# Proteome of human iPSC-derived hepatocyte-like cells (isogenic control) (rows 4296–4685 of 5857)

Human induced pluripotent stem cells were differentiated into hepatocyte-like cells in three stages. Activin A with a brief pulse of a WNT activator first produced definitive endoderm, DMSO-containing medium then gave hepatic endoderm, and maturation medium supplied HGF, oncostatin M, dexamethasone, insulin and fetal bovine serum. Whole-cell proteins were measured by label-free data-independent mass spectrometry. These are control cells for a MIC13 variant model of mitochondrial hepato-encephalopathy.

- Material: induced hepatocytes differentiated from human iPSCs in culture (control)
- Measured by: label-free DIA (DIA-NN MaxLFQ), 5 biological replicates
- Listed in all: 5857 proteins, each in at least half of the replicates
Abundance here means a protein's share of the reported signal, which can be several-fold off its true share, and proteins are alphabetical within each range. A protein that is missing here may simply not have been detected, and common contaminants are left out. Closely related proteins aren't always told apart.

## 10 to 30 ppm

- ABHD15
- ABRAXAS1
- ABRAXAS2
- ACOT4
- ACSM3
- ACSS2
- ADARB1
- AFF1
- AFG2A
- AGXT2
- AKR1D1
- ANK2
- ANKRD40
- APBB1
- APTX
- AQR
- ARHGAP21
- ARHGAP5
- ARHGEF10
- ARHGEF12
- ARID1B
- ARIH1
- ARRB2
- ATE1
- ATXN10
- BANF1
- BCL9L
- BICD2
- BICRA
- BID
- BMP2K
- BOP1
- BRAP
- BRD3
- BRD9
- BRMS1L
- BSDC1
- BST1
- C1orf198
- CACHD1
- CARD19
- CCDC86
- CCNH
- CCNK
- CD55
- CDC16
- CDC42BPG
- CDK13
- CDK18
- CEP170
- CETN2
- CHCHD2
- CHCHD5
- CHMP4A
- CHPT1
- CIAO2A
- CLIP2
- CNTRL
- COL1A1
- COL6A2
- COMMD2
- COMMD4
- COMMD6
- COMT
- COQ8A
- CSNK1G1
- CWC22
- DCBLD1
- DCK
- DCTN5
- DCUN1D3
- DDA1
- DDX20
- DENND11
- DFFB
- DGKA
- DHDDS
- DHRS11
- DHX37
- DHX38
- DIMT1
- DMXL1
- DNAAF10
- DNAJB2
- DNAJB6
- DNMT1
- DOCK9
- DRG2
- DTX3L
- DYNLT3
- EBNA1BP2
- EGLN1
- EIF2AK3
- EIF2AK4
- EIF4ENIF1
- ELMO1
- EMG1
- ENSA
- ENTPD6
- EP300
- EP400
- EPN2
- ERAP2
- ERCC3
- ERI1
- ERICH5
- ERVH48-1
- FADD
- FADS1
- FHIP2B
- FHL3
- FKRP
- FOXD2/FOXD1
- FRZB
- FYTTD1
- GALE
- GALNT16
- GBP2
- GDF15
- GEMIN4
- GHDC
- GLRX2
- GNL3L
- GPAM
- GPAT3
- GPC1
- GPSM1
- GRK6
- GRWD1
- GSPT2
- GTF3C3
- GTPBP3
- GYS1
- HEATR5B
- HEBP2
- HEXIM1
- HMGN2
- HPRT1
- HPS6
- HSBP1
- HSCB
- HSPA14
- IGBP1
- IKBKG
- INA
- INMT
- INTS10
- INTS6
- IQCJ-SCHIP1/SCHIP1
- IRF3
- ITGA7
- ITGB8
- KALRN
- KAT8
- KCTD3
- KHDC4
- KIAA1191
- KIF5C
- KIN
- KLC2
- KMT2B
- KRI1
- KTI12
- KYAT1
- LCMT1
- LENG8
- LIMCH1
- LMBRD2
- LNPEP
- LOX
- LPCAT4
- LRP10
- LRRFIP2
- LRRN4
- LTN1
- MALSU1
- MAN1A1
- MARK3
- MCC
- MDN1
- MECP2
- MED10
- MED17
- MED19
- MED24
- MED26
- MED4
- MED6
- MED9
- MIGA1
- MINK1
- MLF2
- MON2
- MORC2
- MORF4L1
- MPHOSPH8
- MRFAP1
- MRRF
- MRTO4
- MTMR12
- MTMR6
- MTNAP1
- MUL1
- MVB12B
- MYD88
- MYH11
- MYH14
- MYO15A
- MYO9A
- NACC1
- NDRG3
- NHSL1
- NID2
- NOA1
- NOL10
- NUMBL
- OFD1
- OSTF1
- PALM3
- PAPOLA
- PARP9
- PCSK5
- PDK2
- PDLIM4
- PEX1
- PFDN4
- PGM2L1
- PIKFYVE
- PITHD1
- PITPNA
- PLEKHF2
- PLSCR3
- PNKP
- POLR1D
- POLR2L
- POMT1
- POP7
- PPIL2
- PPIL4
- PPM1A
- PPM1F
- PPM1L
- PPP1R2
- PPP1R9B
- PPP4R3A
- PPWD1
- PRCC
- PREPL
- PRKACB
- PRKD2
- PRODH2
- PRRC2B
- PSMG1
- PTMA
- PTPN12
- PTPN13
- PTPRE
- PTPRG
- PUDP
- PXYLP1
- QRICH1
- RAB31
- RABGAP1
- RABGGTA
- RABGGTB
- RAC3
- RAD23A
- RALGAPA2
- RASA1
- RASSF7
- RAVER2
- RBBP5
- RBFOX2/RBFOX1
- RDH10
- REEP3
- REXO4
- RFFL
- RING1
- RIOK1
- RIPOR2
- RNF128
- ROR2
- RPAP1
- RPP38
- RPUSD3
- RSL24D1
- SAFB2
- SAP130
- SDK2
- SELENOS
- SEMA6A
- SERPINA5
- SERPINF1
- SETD7
- SFT2D3
- SH3BGRL
- SHOC2
- SHROOM3
- SIRT2
- SLC25A19
- SLC25A33
- SLC39A11
- SLC4A8
- SMPD2
- SMPDL3A
- SNX17
- SNX33
- SORBS1
- SORBS2
- SPAG5
- SQOR
- SRBD1
- SS18
- STAT5B
- STK38L
- STX10
- SURF6
- SYNPO
- TAOK1
- TAP1
- TAPT1
- TBC1D4
- TBL3
- TDRKH
- TFCP2
- TFIP11
- TGFBR1
- THUMPD3
- TIMM17A
- TKFC
- TMEM51
- TMEM59
- TMPRSS13
- TMPRSS6
- TRAF6
- TRAPPC2/TRAPPC2B
- TRIM21
- TRIO
- TRMT11
- TRMT6
- TRMU
- TSPAN18
- TTYH3
- TUBGCP2
- TUSC3
- TXLNG
- TYSND1
- UBAP2
- UBE2Q1
- UBLCP1
- UBR1
- UIMC1
- UQCC1
- UQCC3
- URI1
- USP4
- USP47
- UTP14A
- VIRMA
- VPS53
- VRK1
- VRK2
- WAC
- WAPL
- WARS2
- WDR12
- WDR20
- WDR24
- WDR43
- WDR7
- WDR70
- WDR81
- WDR91
- WIPF1
- XIAP
- XPO4
- XRN1
- ZC3H11A
- ZC3H14
- ZDHHC20
- ZFAND2B
- ZMYND8
- ZNF121
- ZNF22
- ZNF346
- ZNF417
- ZNF512
- ZNF629
- ZNF668
- ZNF768